== Homo sapiens GPR37 – Prosaposin receptor GPR37 ==

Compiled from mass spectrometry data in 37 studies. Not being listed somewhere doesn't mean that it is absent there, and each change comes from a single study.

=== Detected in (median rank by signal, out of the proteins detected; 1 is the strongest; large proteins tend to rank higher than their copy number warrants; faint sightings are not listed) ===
• inner limiting membrane [rank 270 of 670 (1 study)]
• vitreous humor [rank 260 of 600 (2 studies, 210 to 320)]
• cerebrospinal fluid [rank 360 of 910 (14 studies, middle half 300 to 420)]
• aqueous humor [rank 370 of 940 (4 studies, 200 to 720)]
• cerebral cortex [rank 1100 of 6100 (2 studies, 890 to 1300)]
• epiretinal membrane [rank 700 of 1200 (1 study)]
• retina [rank 1500 of 4100 (2 studies, 1300 to 1700)]
• IMR-90 cells [rank 2600 of 8100 (1 study)]
• entorhinal cortex [rank 2100 of 4800 (1 study)]
• CA1 region of hippocampus [rank 2400 of 5300 (1 study)]
• temporal cortex [rank 2500 of 5300 (1 study)]
• iPSC-derived cardiomyocytes [rank 3700 of 11000 (1 study)]
• hippocampus [rank 2500 of 4700 (2 studies, 2200 to 2800)]
• perirhinal cortex [rank 2500 of 4900 (1 study)]
• frontal cortex [rank 2900 of 5500 (2 studies, 2500 to 3400)]
• white matter [rank 4100 of 6900 (1 study)]
• NCI-H2030 cells [rank 4600 of 7900 (1 study)]

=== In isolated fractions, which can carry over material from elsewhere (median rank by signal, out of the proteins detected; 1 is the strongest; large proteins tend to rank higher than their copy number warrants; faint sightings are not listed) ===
• cerebrospinal fluid, bead-enriched fraction [rank 110 of 880 (1 study)]
• brain white matter, myelin [rank 1400 of 4600 (1 study)]

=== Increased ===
• replicative senescent vs proliferative, in NP-40-soluble fraction of human IMR90 lung fibroblasts: quantified only in Senescent (n=4)
• aging vs control, in human WI-38 fibroblast cells: 1.8x

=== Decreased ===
• subarachnoid hemorrhage vs control, in cerebrospinal fluid from human patients: 2.9x (n=4)

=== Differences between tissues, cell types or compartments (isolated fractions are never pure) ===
• isolated cerebral vessels vs bulk cortical tissue, in cortical brain tissue of healthy adult humans: 9.1x lower (n=4)